Cby1 Protein chibby homolog 1 in Mus musculus

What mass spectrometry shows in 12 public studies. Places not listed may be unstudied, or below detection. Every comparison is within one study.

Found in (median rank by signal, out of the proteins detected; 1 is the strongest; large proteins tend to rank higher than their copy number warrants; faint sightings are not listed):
spinal cord stem cell cultures; #3800 of 7700 (1 study)
hippocampal neurons; #4700 of 8000 (1 study)
embryonic fibroblasts; #4800 of 7700 (2 studies, 4500 to 5100)
testis; #5600 of 8400 (1 study)

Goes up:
Acly shRNA knockdown vs control, in mouse C3H10T1/2 cells: quantified only in Acly knockdown (n=3)

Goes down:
NMDA-induced chemical LTD vs untreated, in primary cortical neurons cultured from E16.5 C57BL/6 mouse embryos: 1.4x (n=4)
round spermatids vs late diplotene spermatocytes, in sorted male germ cells from mouse testis: 2.4x (n=3)

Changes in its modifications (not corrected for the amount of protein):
S20 phosphorylation (Q9D1C2): insulin stimulation vs no insulin, both untreated, in 3T3-L1 adipocytes differentiated in culture from fibroblasts: 1.6x lower (n=4)
S20 phosphorylation (Q9D1C2): TNF vs untreated, both insulin-stimulated, in mouse 3T3-L1 adipocytes differentiated in culture: 1.6x higher (n=4)
S20 phosphorylation (UID16827): 1 Gy X-rays vs unirradiated, 5 min after irradiation, in mouse IB10 embryonic stem cells: 1.5x lower (n=6)
S20 phosphorylation (Q9D1C2): day 3 vs day 1 after plating, Erk1 R84H, in mouse NIH3T3 cell clones stably expressing human Erk1: 2.3x lower (n=3)